# Glycogen debranching enzyme (glgX) in Escherichia coli

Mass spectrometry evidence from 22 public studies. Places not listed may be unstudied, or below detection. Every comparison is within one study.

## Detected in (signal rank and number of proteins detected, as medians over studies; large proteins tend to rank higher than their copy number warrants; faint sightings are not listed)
* cultured cells | rank 990 of 2200 (17 studies, middle half 740 to 1200)
* biofilm | rank 1200 of 2100 (2 studies, 1200 to 1300)
* cultured cells (Escherichia coli with Escherichia phage hildybeyeler) | rank 1600 of 2400 (1 study)
* biofilm (Proteus mirabilis with Escherichia coli with Enterococcus faecalis) | rank 2600 of 5700 (1 study)
* biofilm (Proteus mirabilis with Escherichia coli) | rank 2600 of 5300 (1 study)

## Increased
* fur deletion vs wild type, anaerobic growth — uropathogenic Escherichia coli CFT073 cells grown in MOPS glucose minimal medium — 1.7-fold (n=3)

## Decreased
* editing-deficient IleRS vs wild-type IleRS, both with clpB deletion and valine added — Escherichia coli K-12 cells — 2.4-fold (n=4)
* editing-deficient IleRS vs wild-type IleRS, both with clpB deletion and norvaline added — Escherichia coli K-12 cells — 2.6-fold (n=4)
* valine added vs no addition, editing-deficient IleRS with clpB deletion — Escherichia coli K-12 cells — 2.1-fold (n=4)
* norvaline added vs no addition, editing-deficient IleRS with clpB deletion — Escherichia coli K-12 cells — 2.1-fold (n=4); this study has 2 more such comparisons
* glucose plus casamino acids vs glucose only, wild type — Escherichia coli BW25113 cells grown in M9 minimal medium — 2-fold (n=3)
* glucose plus casamino acids vs glucose only, argR deletion — Escherichia coli BW25113 cells grown in M9 minimal medium — 2.1-fold (n=3)